Title: Pleckstrin homology domain-containing family F member 2 (plekhf2) in Danio rerio

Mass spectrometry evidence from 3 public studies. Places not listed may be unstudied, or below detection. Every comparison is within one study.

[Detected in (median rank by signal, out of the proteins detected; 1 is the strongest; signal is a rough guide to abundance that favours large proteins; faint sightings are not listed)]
* liver; #2200 of 5200 (1 study)
* PAC2 cells; #2800 of 6400 (1 study)
* sperm; #3200 of 4700 (1 study)